DeHydrogenases, Short chain (dhs-15), Caenorhabditis elegans

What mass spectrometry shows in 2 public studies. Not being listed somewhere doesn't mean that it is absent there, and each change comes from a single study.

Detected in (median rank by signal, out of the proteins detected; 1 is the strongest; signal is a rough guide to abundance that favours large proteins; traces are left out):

- dauer larva; no. 1300 of 3100 (1 study)
- larva; no. 2000 of 3300 (1 study)

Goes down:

- whole daf-2(e1370) mutant Caenorhabditis elegans larvae | L3 larvae (exiting dauer) vs dauer larvae | 2.4x (n=3)
- whole adult Caenorhabditis elegans worms fed E. coli HT115 | tif-1A RNAi vs control RNAi at adult day 12 | 1.9x (n=5)